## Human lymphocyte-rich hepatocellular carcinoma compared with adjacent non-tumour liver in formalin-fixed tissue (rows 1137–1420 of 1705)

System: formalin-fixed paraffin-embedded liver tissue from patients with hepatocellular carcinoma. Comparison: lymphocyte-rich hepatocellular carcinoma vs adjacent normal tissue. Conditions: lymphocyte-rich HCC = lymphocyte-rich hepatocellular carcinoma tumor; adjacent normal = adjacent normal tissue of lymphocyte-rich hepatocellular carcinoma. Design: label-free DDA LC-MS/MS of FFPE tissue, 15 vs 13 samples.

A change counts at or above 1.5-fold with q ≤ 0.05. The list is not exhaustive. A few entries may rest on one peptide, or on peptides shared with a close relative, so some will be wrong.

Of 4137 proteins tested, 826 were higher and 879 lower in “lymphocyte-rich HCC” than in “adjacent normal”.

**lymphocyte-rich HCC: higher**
• KNG1 Kininogen-1 | 1.7x, q=0.0002
• PRELP Prolargin | 1.7x, q=0.004
• RAC2 Ras-related C3 botulinum toxin substrate 2 | 1.7x, q=1e-07
• SEPTIN6 Septin-6 | 1.7x, q=1e-05
• S100A10 Protein S100-A10 | 1.7x, q=0.01
• ACTR2 Actin-related protein 2 | 1.7x, q=5e-08
• ATP13A1 Endoplasmic reticulum transmembrane helix translocase | 1.7x, q=0.02
• CORO7 Coronin-7 | 1.7x, q=4e-06
• PHF6 PHD finger protein 6 | 1.7x, q=0.0003
• ARPC3 Actin-related protein 2/3 complex subunit 3 | 1.7x, q=2e-05
• MRPL47 Large ribosomal subunit protein uL29m | 1.7x, q=0.0001
• AIDA Axin interactor, dorsalization-associated protein | 1.7x, q=0.0004
• PKM Pyruvate kinase PKM | 1.7x, q=5e-06
• RAP2B Ras-related protein Rap-2b | 1.7x, q=0.002
• ANKRD13A Ankyrin repeat domain-containing protein 13A | 1.7x, q=0.008
• EXOSC7 Exosome complex component RRP42 | 1.7x, q=0.0009
• BCL2L1 Bcl-2-like protein 1 | 1.7x, q=0.005
• PPID Peptidyl-prolyl cis-trans isomerase D | 1.7x, q=0.007
• SRP9 Signal recognition particle 9 kDa protein | 1.7x, q=3e-05
• ACTA1 Actin, alpha skeletal muscle | 1.7x, q=0.003
• CALU Calumenin | 1.7x, q=0.0003
• AP1S2 AP-1 complex subunit sigma-2 | 1.7x, q=0.0002
• STK4 Serine/threonine-protein kinase 4 | 1.7x, q=0.009
• ABI1 Abl interactor 1 | 1.7x, q=0.001
• HLA-C HLA class I histocompatibility antigen, C alpha chain | 1.7x, q=0.001
• CSE1L Exportin-2 | 1.7x, q=9e-05
• EIF5B Eukaryotic translation initiation factor 5B | 1.7x, q=0.001
• ARFGAP3 ADP-ribosylation factor GTPase-activating protein 3 | 1.7x, q=0.0006
• TOR1AIP1 Torsin-1A-interacting protein 1 | 1.7x, q=2e-05
• FBN1 Fibrillin-1 | 1.7x, q=0.004
• DBNL Drebrin-like protein | 1.7x, q=1e-05
• EFHD2 EF-hand domain-containing protein D2 | 1.7x, q=4e-06
• TNC Tenascin | 1.7x, q=0.03
• DAXX Death domain-associated protein 6 | 1.7x, q=0.02
• HNRNPUL1 Heterogeneous nuclear ribonucleoprotein U-like protein 1 | 1.7x, q=5e-05
• DEK Protein DEK | 1.7x, q=0.007
• ILF2 Interleukin enhancer-binding factor 2 | 1.7x, q=3e-07
• MANF Mesencephalic astrocyte-derived neurotrophic factor | 1.7x, q=0.03
• HNRNPF Heterogeneous nuclear ribonucleoprotein F | 1.7x, q=5e-06
• SCAMP2 Secretory carrier-associated membrane protein 2 | 1.7x, q=0.004
• GBA1 Lysosomal acid glucosylceramidase | 1.7x, q=0.009
• SELENOS Selenoprotein S | 1.7x, q=0.0009
• ZMPSTE24 CAAX prenyl protease 1 homolog | 1.7x, q=0.0005
• SUMO3 Small ubiquitin-related modifier 3 | 1.7x, q=8e-05
• TPM2 Tropomyosin beta chain | 1.7x, q=0.0003
• MSTO1 Protein misato homolog 1 | 1.7x, q=0.004
• LSM14A Protein LSM14 homolog A | 1.7x, q=0.0006
• HNRNPC Heterogeneous nuclear ribonucleoproteins C1/C2 | 1.7x, q=1e-06
• LBR Delta(14)-sterol reductase LBR | 1.7x, q=5e-05
• RBM14 RNA-binding protein 14 | 1.7x, q=0.0001
• MRPS11 Small ribosomal subunit protein uS11m | 1.7x, q=0.001
• CHD6 Chromodomain-helicase-DNA-binding protein 6 | 1.7x, q=0.001
• AMDHD2 N-acetylglucosamine-6-phosphate deacetylase | 1.7x, q=0.03
• ACTA2 Actin, aortic smooth muscle | 1.7x, q=6e-07
• MCM6 DNA replication licensing factor MCM6 | 1.7x, q=0.04
• PPP2R5A Serine/threonine-protein phosphatase 2A 56 kDa regulatory subunit alpha isoform | 1.7x, q=0.003
• MTMR2 Phosphatidylinositol-3,5-bisphosphate 3-phosphatase MTMR2 | 1.7x, q=4e-05
• PSMB9 Proteasome subunit beta type-9 | 1.7x, q=0.002
• HLA-DMB HLA class II histocompatibility antigen, DM beta chain | 1.7x, q=0.0008
• COG2 Conserved oligomeric Golgi complex subunit 2 | 1.7x, q=0.0004
• CTSC Dipeptidyl peptidase 1 | 1.7x, q=0.002
• HARS1 Histidine--tRNA ligase, cytoplasmic | 1.7x, q=5e-05
• MAPK3 Mitogen-activated protein kinase 3 | 1.7x, q=0.002
• FAM50A Protein FAM50A | 1.7x, q=0.002
• THBS1 Thrombospondin-1 | 1.7x, q=0.005
• NID1 Nidogen-1 | 1.7x, q=0.004
• DHX30 ATP-dependent RNA helicase DHX30 | 1.7x, q=0.003
• UBE2D1 Ubiquitin-conjugating enzyme E2 D1 | 1.7x, q=8e-05
• GNPDA1 Glucosamine-6-phosphate deaminase 1 | 1.7x, q=2e-05
• VASP Vasodilator-stimulated phosphoprotein | 1.7x, q=4e-05
• ENDOD1 Endonuclease domain-containing 1 protein | 1.7x, q=9e-05
• C1QB Complement C1q subcomponent subunit B | 1.7x, q=0.05
• SLC3A2 Amino acid transporter heavy chain SLC3A2 | 1.7x, q=0.003
• CRYAB Alpha-crystallin B chain | 1.7x, q=0.003
• SH3GLB2 Endophilin-B2 | 1.7x, q=0.02
• HNRNPM Heterogeneous nuclear ribonucleoprotein M | 1.7x, q=5e-06
• ALYREF THO complex subunit 4 | 1.7x, q=0.0008
• RNF2 E3 ubiquitin-protein ligase RING2 | 1.7x, q=3e-05
• SARNP SAP domain-containing ribonucleoprotein | 1.7x, q=2e-07
• IGKV4-1 Immunoglobulin kappa variable 4-1 | 1.7x, q=0.05
• DDX46 Probable ATP-dependent RNA helicase DDX46 | 1.7x, q=0.0005
• ENSA Alpha-endosulfine | 1.7x, q=0.005
• KYAT3 Kynurenine--oxoglutarate transaminase 3 | 1.7x, q=0.0005
• SF3A3 Splicing factor 3A subunit 3 | 1.7x, q=0.002
• ACIN1 Apoptotic chromatin condensation inducer in the nucleus | 1.7x, q=0.002
• NAA50 N-alpha-acetyltransferase 50 | 1.7x, q=0.0004
• RAD21 Double-strand-break repair protein rad21 homolog | 1.6x, q=2e-05
• FLOT2 Flotillin-2 | 1.6x, q=0.02
• GTPBP1 GTP-binding protein 1 | 1.6x, q=0.003
• TSG101 Tumor susceptibility gene 101 protein | 1.6x, q=0.001
• SF3B1 Splicing factor 3B subunit 1 | 1.6x, q=0.0004
• SUB1 Activated RNA polymerase II transcriptional coactivator p15 | 1.6x, q=5e-05
• GNPAT Dihydroxyacetone phosphate acyltransferase | 1.6x, q=0.03
• FKBP11 Peptidyl-prolyl cis-trans isomerase FKBP11 | 1.6x, q=0.0006
• GLUD2 Glutamate dehydrogenase 2, mitochondrial | 1.6x, q=0.02
• CD44 CD44 antigen | 1.6x, q=3e-05
• LCMT1 Leucine carboxyl methyltransferase 1 | 1.6x, q=0.0002
• MRPL13 Large ribosomal subunit protein uL13m | 1.6x, q=0.001
• RBM39 RNA-binding protein 39 | 1.6x, q=2e-05
• RANBP3 Ran-binding protein 3 | 1.6x, q=0.01
• FAM98A Protein FAM98A | 1.6x, q=1e-05
• SRP54 Signal recognition particle subunit SRP54 | 1.6x, q=0.0003
• SEPTIN7 Septin-7 | 1.6x, q=3e-06
• CDH1 Cadherin-1 | 1.6x, q=0.0002
• H2BC18 Histone H2B type 2-F | 1.6x, q=0.0004
• GLG1 Golgi apparatus protein 1 | 1.6x, q=1e-05
• MVP Major vault protein | 1.6x, q=0.0001
• AHSA1 Activator of 90 kDa heat shock protein ATPase homolog 1 | 1.6x, q=3e-06
• STX11 Syntaxin-11 | 1.6x, q=0.008
• TGFBI Transforming growth factor-beta-induced protein ig-h3 | 1.6x, q=0.008
• ATP6V0D1 V-type proton ATPase subunit d 1 | 1.6x, q=0.0006
• H3-3A Histone H3.3 | 1.6x, q=0.0005
• ACTR3 Actin-related protein 3 | 1.6x, q=6e-07
• UNC45A Protein unc-45 homolog A | 1.6x, q=0.001
• AGRN Agrin | 1.6x, q=0.01
• SRPK1 SRSF protein kinase 1 | 1.6x, q=0.002
• NHP2 H/ACA ribonucleoprotein complex subunit 2 | 1.6x, q=2e-05
• DDX17 Probable ATP-dependent RNA helicase DDX17 | 1.6x, q=1e-07
• RRM1 Ribonucleoside-diphosphate reductase large subunit | 1.6x, q=0.01
• COL4A2 Collagen alpha-2(IV) chain | 1.6x, q=0.002
• LYN Tyrosine-protein kinase Lyn | 1.6x, q=5e-06
• RPS6KA3 Ribosomal protein S6 kinase alpha-3 | 1.6x, q=0.0002
• PDCD10 Programmed cell death protein 10 | 1.6x, q=0.007
• LYSMD2 LysM and putative peptidoglycan-binding domain-containing protein 2 | 1.6x, q=0.0004
• STX7 Syntaxin-7 | 1.6x, q=0.009
• ERLEC1 Endoplasmic reticulum lectin 1 | 1.6x, q=0.02
• S100A13 Protein S100-A13 | 1.6x, q=0.002
• YKT6 Synaptobrevin homolog YKT6 | 1.6x, q=4e-05
• NCEH1 Neutral cholesterol ester hydrolase 1 | 1.6x, q=0.02
• RPL7L1 Ribosomal protein uL30-like | 1.6x, q=0.0002
• HNRNPR Heterogeneous nuclear ribonucleoprotein R | 1.6x, q=3e-06
• TRAM1 Translocating chain-associated membrane protein 1 | 1.6x, q=0.02
• PTBP3 Polypyrimidine tract-binding protein 3 | 1.6x, q=0.001
• PLOD1 Procollagen-lysine,2-oxoglutarate 5-dioxygenase 1 | 1.6x, q=0.003
• SRSF10 Serine/arginine-rich splicing factor 10 | 1.6x, q=3e-05
• METTL14 N(6)-adenosine-methyltransferase non-catalytic subunit METTL14 | 1.6x, q=0.0001
• FLNA Filamin-A | 1.6x, q=2e-06
• MCM7 DNA replication licensing factor MCM7 | 1.6x, q=0.006
• ELAC2 Zinc phosphodiesterase ELAC protein 2 | 1.6x, q=2e-05
• TBL1X F-box-like/WD repeat-containing protein TBL1X | 1.6x, q=0.02
• UBE2M NEDD8-conjugating enzyme Ubc12 | 1.6x, q=3e-05
• IMPA1 Inositol monophosphatase 1 | 1.6x, q=0.01

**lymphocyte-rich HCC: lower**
• HAL Histidine ammonia-lyase | 1.8x, q=0.0007
• ACOT1 Acyl-coenzyme A thioesterase 1 | 1.8x, q=0.001
• RPL8 Large ribosomal subunit protein uL2 | 1.8x, q=2e-06
• PHYKPL 5-phosphohydroxy-L-lysine phospho-lyase | 1.8x, q=0.0002
• PRMT6 Protein arginine N-methyltransferase 6 | 1.8x, q=0.01
• CYP1A1 Cytochrome P450 1A1 | 1.8x, q=0.02
• SEC14L2 SEC14-like protein 2 | 1.8x, q=0.0005
• SIRT5 NAD-dependent protein deacylase sirtuin-5, mitochondrial | 1.8x, q=2e-05
• ALDH1A1 Aldehyde dehydrogenase 1A1 | 1.8x, q=0.0006
• IDNK Probable gluconokinase | 1.8x, q=0.003
• COPG2 Coatomer subunit gamma-2 | 1.8x, q=0.02
• SKIC3 Superkiller complex protein 3 | 1.8x, q=0.02
• C9 Complement component C9 | 1.8x, q=0.0003
• STEAP3 Metalloreductase STEAP3 | 1.8x, q=2e-05
• CBR4 3-oxoacyl-[acyl-carrier-protein] reductase | 1.8x, q=5e-05
• TXNRD2 Thioredoxin reductase 2, mitochondrial | 1.8x, q=4e-05
• FAM162A Protein FAM162A | 1.8x, q=7e-05
• ACACA Acetyl-CoA carboxylase 1 | 1.8x, q=7e-07
• ACADSB Short/branched chain specific acyl-CoA dehydrogenase, mitochondrial | 1.8x, q=0.0002
• PDXP Chronophin | 1.8x, q=7e-05
• ALDH5A1 Succinate-semialdehyde dehydrogenase, mitochondrial | 1.8x, q=0.002
• MAP7 Ensconsin | 1.8x, q=5e-05
• FMO4 Dimethylaniline monooxygenase [N-oxide-forming] 4 | 1.8x, q=3e-06
• CCS Copper chaperone for superoxide dismutase | 1.8x, q=3e-05
• TCOF1 Treacle protein | 1.8x, q=0.003
• BDH1 D-beta-hydroxybutyrate dehydrogenase, mitochondrial | 1.8x, q=0.0002
• ATP5F1B ATP synthase F(1) complex subunit beta, mitochondrial | 1.8x, q=8e-05
• IMP4 U3 small nucleolar ribonucleoprotein protein IMP4 | 1.8x, q=0.004
• PCYT2 Ethanolamine-phosphate cytidylyltransferase | 1.8x, q=1e-05
• CEACAM6 Cell adhesion molecule CEACAM6 | 1.8x, q=0.04
• IVD Isovaleryl-CoA dehydrogenase, mitochondrial | 1.8x, q=7e-06
• APEH Acylamino-acid-releasing enzyme | 1.8x, q=5e-07
• SLCO1B3 Solute carrier organic anion transporter family member 1B3 | 1.8x, q=7e-05
• AKR1A1 Aldo-keto reductase family 1 member A1 | 1.8x, q=1e-06
• ATP5F1A ATP synthase F(1) complex subunit alpha, mitochondrial | 1.8x, q=0.0002
• SIGMAR1 Sigma non-opioid intracellular receptor 1 | 1.8x, q=2e-05
• LZTFL1 Leucine zipper transcription factor-like protein 1 | 1.8x, q=0.008
• FH Fumarate hydratase, mitochondrial | 1.8x, q=5e-05
• CLPX ATP-dependent clpX-like chaperone, mitochondrial | 1.8x, q=4e-05
• HADHB Trifunctional enzyme subunit beta, mitochondrial | 1.8x, q=0.0003
• CTTN Src substrate cortactin | 1.8x, q=5e-05
• THOC3 THO complex subunit 3 | 1.8x, q=0.0004
• SDCBP2 Syntenin-2 | 1.8x, q=0.001
• RAB33B Ras-related protein Rab-33B | 1.8x, q=0.01
• TAP1 Antigen peptide transporter 1 | 1.8x, q=0.002
• SCRN3 Secernin-3 | 1.8x, q=0.03
• COL4A1 Collagen alpha-1(IV) chain | 1.8x, q=0.02
• COMTD1 Catechol O-methyltransferase domain-containing protein 1 | 1.8x, q=0.0003
• ABCD3 ATP-binding cassette sub-family D member 3 | 1.8x, q=0.001
• CFL2 Cofilin-2 | 1.8x, q=0.003
• ATP5PO ATP synthase peripheral stalk subunit OSCP, mitochondrial | 1.8x, q=0.0002
• ARSL Arylsulfatase L | 1.8x, q=4e-05
• CPQ Carboxypeptidase Q | 1.8x, q=0.0006
• GALE UDP-glucose 4-epimerase | 1.8x, q=9e-06
• IRS2 Insulin receptor substrate 2 | 1.8x, q=0.001
• HNF4A Hepatocyte nuclear factor 4-alpha | 1.8x, q=0.04
• CYP27A1 Sterol 26-hydroxylase, mitochondrial | 1.8x, q=2e-05
• LSS Lanosterol synthase | 1.8x, q=3e-05
• CPOX Oxygen-dependent coproporphyrinogen-III oxidase, mitochondrial | 1.8x, q=4e-05
• AKR7A2 Aflatoxin B1 aldehyde reductase member 2 | 1.8x, q=2e-06
• PPP1R3E Protein phosphatase 1 regulatory subunit 3E | 1.8x, q=0.01
• NUDT12 NAD-capped RNA hydrolase NUDT12 | 1.8x, q=1e-05
• LMBRD1 Lysosomal cobalamin transport escort protein LMBD1 | 1.8x, q=0.002
• RRS1 Ribosome biogenesis regulatory protein homolog | 1.8x, q=0.007
• ACBD5 Acyl-CoA-binding domain-containing protein 5 | 1.8x, q=0.004
• SLC37A4 Glucose-6-phosphate exchanger SLC37A4 | 1.8x, q=0.0002
• ALG1 Chitobiosyldiphosphodolichol beta-mannosyltransferase | 1.7x, q=5e-05
• PECR Peroxisomal trans-2-enoyl-CoA reductase | 1.7x, q=0.0003
• CES2 Cocaine esterase | 1.7x, q=0.0005
• ARHGEF10L Rho guanine nucleotide exchange factor 10-like protein | 1.7x, q=0.007
• SF3B6 Splicing factor 3B subunit 6 | 1.7x, q=3e-05
• LARP4 La-related protein 4 | 1.7x, q=0.02
• VARS2 Valine--tRNA ligase, mitochondrial | 1.7x, q=0.02
• ENTPD5 Nucleoside diphosphate phosphatase ENTPD5 | 1.7x, q=0.0002
• AHCYL1 S-adenosylhomocysteine hydrolase-like protein 1 | 1.7x, q=0.004
• RPL35A Large ribosomal subunit protein eL33 | 1.7x, q=3e-05
• MAIP1 m-AAA protease-interacting protein 1, mitochondrial | 1.7x, q=0.006
• CD9 CD9 antigen | 1.7x, q=0.001
• SIRT3 NAD-dependent protein deacetylase sirtuin-3, mitochondrial | 1.7x, q=0.01
• RBBP9 Serine hydrolase RBBP9 | 1.7x, q=0.0005
• SYBU Syntabulin | 1.7x, q=0.05
• GAMT Guanidinoacetate N-methyltransferase | 1.7x, q=4e-05
• ABCB8 Mitochondrial potassium channel ATP-binding subunit | 1.7x, q=0.0008
• KYNU Kynureninase | 1.7x, q=0.002
• ANPEP Aminopeptidase N | 1.7x, q=0.002
• SMOC1 SPARC-related modular calcium-binding protein 1 | 1.7x, q=1e-05
• COX7A2 Cytochrome c oxidase subunit 7A2, mitochondrial | 1.7x, q=1e-05
• ISOC1 Isochorismatase domain-containing protein 1 | 1.7x, q=2e-06
• HDHD5 Haloacid dehalogenase-like hydrolase domain-containing 5 | 1.7x, q=3e-05
• NDUFA4 Cytochrome c oxidase subunit NDUFA4 | 1.7x, q=9e-05
• PKN1 Serine/threonine-protein kinase N1 | 1.7x, q=0.008
• GRPEL1 GrpE protein homolog 1, mitochondrial | 1.7x, q=0.0004
• SDHD Succinate dehydrogenase [ubiquinone] cytochrome b small subunit, mitochondrial | 1.7x, q=0.003
• ACMSD 2-amino-3-carboxymuconate-6-semialdehyde decarboxylase | 1.7x, q=0.04
• GNE Bifunctional UDP-N-acetylglucosamine 2-epimerase/N-acetylmannosamine kinase | 1.7x, q=0.0004
• BOK Bcl-2-related ovarian killer protein | 1.7x, q=0.01
• ATP5PB ATP synthase peripheral stalk subunit b, mitochondrial | 1.7x, q=0.001
• MEMO1 Protein MEMO1 | 1.7x, q=5e-06
• MYG1 MYG1 exonuclease | 1.7x, q=0.0008
• CPPED1 Serine/threonine-protein phosphatase CPPED1 | 1.7x, q=2e-05
• COQ6 Ubiquinone biosynthesis monooxygenase COQ6, mitochondrial | 1.7x, q=2e-05
• AKR1C3 Aldo-keto reductase family 1 member C3 | 1.7x, q=2e-05
• USP47 Ubiquitin carboxyl-terminal hydrolase 47 | 1.7x, q=0.008
• ECHDC1 Ethylmalonyl-CoA decarboxylase | 1.7x, q=2e-05
• SPTA1 Spectrin alpha chain, erythrocytic 1 | 1.7x, q=0.02
• NDUFAB1 Acyl carrier protein, mitochondrial | 1.7x, q=0.02
• DHCR24 Delta(24)-sterol reductase | 1.7x, q=0.03
• HDHD2 Haloacid dehalogenase-like hydrolase domain-containing protein 2 | 1.7x, q=0.008
• COX5B Cytochrome c oxidase subunit 5B, mitochondrial | 1.7x, q=1e-05
• ROBO1 Roundabout homolog 1 | 1.7x, q=0.05
• COASY Bifunctional coenzyme A synthase | 1.7x, q=1e-05
• NLN Neurolysin, mitochondrial | 1.7x, q=0.002
• BPHL Serine hydrolase BPHL | 1.7x, q=0.01
• FES Tyrosine-protein kinase Fes/Fps | 1.7x, q=0.001
• GNPNAT1 Glucosamine 6-phosphate N-acetyltransferase | 1.7x, q=0.003
• NADK2 NAD kinase 2, mitochondrial | 1.7x, q=1e-05
• HSD17B10 3-hydroxyacyl-CoA dehydrogenase type-2 | 1.7x, q=0.0004
• HDHD3 Haloacid dehalogenase-like hydrolase domain-containing protein 3 | 1.7x, q=3e-05
• MTSS1 Protein MTSS 1 | 1.7x, q=0.004
• PRPSAP1 Phosphoribosyl pyrophosphate synthase-associated protein 1 | 1.7x, q=0.0002
• LAMTOR5 Ragulator complex protein LAMTOR5 | 1.7x, q=0.02
• MAT2A S-adenosylmethionine synthase isoform type-2 | 1.7x, q=6e-06
• SLC25A11 Mitochondrial 2-oxoglutarate/malate carrier protein | 1.7x, q=5e-06
• ECI1 Enoyl-CoA delta isomerase 1, mitochondrial | 1.7x, q=0.0002
• SHMT2 Serine hydroxymethyltransferase, mitochondrial | 1.7x, q=4e-05
• GLRX5 Glutaredoxin-related protein 5, mitochondrial | 1.7x, q=0.003
• ANXA6 Annexin A6 | 1.7x, q=0.0008
• A1CF APOBEC1 complementation factor | 1.7x, q=0.0004
• CFHR2 Complement factor H-related protein 2 | 1.7x, q=0.003
• MAN2B2 Epididymis-specific alpha-mannosidase | 1.7x, q=0.001
• TPR Nucleoprotein TPR | 1.7x, q=0.0004
• RPL34 Large ribosomal subunit protein eL34 | 1.7x, q=0.005
• PRXL2A Peroxiredoxin-like 2A | 1.7x, q=0.0002
• EEFSEC Selenocysteine-specific elongation factor | 1.7x, q=1e-05
• GSTK1 Glutathione S-transferase kappa 1 | 1.7x, q=0.0008
• GALT Galactose-1-phosphate uridylyltransferase | 1.7x, q=0.0003
• SLC25A10 Mitochondrial dicarboxylate carrier | 1.7x, q=2e-05
• MBLAC2 Acyl-coenzyme A thioesterase MBLAC2 | 1.7x, q=0.009
• TMX2 Thioredoxin-related transmembrane protein 2 | 1.7x, q=0.005
• PON3 Serum paraoxonase/lactonase 3 | 1.7x, q=0.0007
• PDLIM2 PDZ and LIM domain protein 2 | 1.7x, q=0.0004
• TFAM Transcription factor A, mitochondrial | 1.7x, q=6e-05